## tba-7 (Tubulin alpha chain) in Caenorhabditis elegans

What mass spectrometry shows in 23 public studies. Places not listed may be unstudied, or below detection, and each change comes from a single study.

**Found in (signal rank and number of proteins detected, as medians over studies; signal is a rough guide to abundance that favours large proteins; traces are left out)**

- whole worm; no. 320 of 1400 (1 study)
- whole organism; no. 560 of 4500 (5 studies, 480 to 2100)
- young adult; no. 630 of 4900 (3 studies, 450 to 3800)
- embryo; no. 420 of 1900 (1 study)
- L4 larva; no. 440 of 1700 (1 study)
- whole body; no. 790 of 4700 (5 studies, 210 to 2800)
- dauer larva; no. 890 of 3100 (1 study)
- whole animal; no. 1300 of 5200 (2 studies, 980 to 1600)
- adult worm; no. 1200 of 2100 (1 study)
- intestine; no. 1400 of 2100 (1 study)

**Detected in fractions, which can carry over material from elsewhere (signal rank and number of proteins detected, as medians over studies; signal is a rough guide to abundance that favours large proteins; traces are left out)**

- whole animal, insoluble fraction; no. 280 of 3900 (1 study)
- whole-animal lysate, soluble fraction; no. 280 of 4000 (1 study)
- whole-animal lysate, insoluble fraction; no. 380 of 2700 (1 study)
- whole animal, polysomes; no. 500 of 2900 (1 study)

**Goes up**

- adult day 10 vs adult day 1 — single whole adult Caenorhabditis elegans worms — 1.8-fold (n=10)
- adult day 5 vs adult day 1 — single whole adult Caenorhabditis elegans worms — 2.7-fold (n=11)
- added Sip1 vs no added chaperone — insoluble fraction of lysate from non-synchronized hsp-17 deletion Caenorhabditis elegans heated at 37 °C — 4.7-fold (n=4)

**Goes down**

- adult day 10 vs adult day 5 — single whole adult Caenorhabditis elegans worms — 1.6-fold (n=10)
- ncl-1 RNAi vs control RNAi at adult day 12 — whole adult Caenorhabditis elegans worms fed E. coli HT115 — 1.5-fold (n=5)

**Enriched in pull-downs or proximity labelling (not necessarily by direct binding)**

- anti-Lys48-linked polyubiquitin IP vs anti-FLAG control IP — immunoprecipitates from wild-type Caenorhabditis elegans at day 5 of adulthood — quantified only in K48 polyUb IP (n=3)

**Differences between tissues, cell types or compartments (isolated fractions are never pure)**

- gonad vs intestine — Caenorhabditis elegans — 5.9-fold lower (n=3)